== Hydrophobic compounds in freeze-dried raw Honeoye strawberry (Fragaria x ananassa) ==

Honeoye strawberries bought at grocery stores were rinsed, chopped, freeze-dried and ground to powder. The powder was profiled by reverse-phase liquid chromatography–mass spectrometry in positive mode, suited to hydrophobic compounds such as lipids, tocopherols and sterols.

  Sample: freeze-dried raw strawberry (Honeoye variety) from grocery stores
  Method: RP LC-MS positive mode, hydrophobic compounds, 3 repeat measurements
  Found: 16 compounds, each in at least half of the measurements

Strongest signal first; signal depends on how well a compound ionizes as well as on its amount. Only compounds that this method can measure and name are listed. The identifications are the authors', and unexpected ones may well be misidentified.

alpha-Tocopherol; PA 18:2_18:2 (tentative); gamma-Tocopherol or beta-Tocopherol; PA 16:0_18:2 (tentative); DGDG 18:3_18:3; PA 18:1_18:2 (tentative); beta-Sitosterol; PA 18:2_18:3 (tentative); PA 16:0_18:3 (tentative); PG 16:0_18:2; PG 16:0_18:1; PA 16:0_18:1; Dehydrophytosphingosine (tentative); PA 18:3_18:3 (tentative); Cer 18:0;O3/16:0; Sphinganine.

Alpha-tocopherol is the leading compound, and a gamma- or beta-tocopherol ranks third; the small seeds on the fruit surface are a likely source of vitamin E. Phosphatidic acids are prominent, and the galactolipid DGDG 18:3_18:3 also appears. The three replicates are technical repeats of the same ground material, so they do not capture variation between fruits.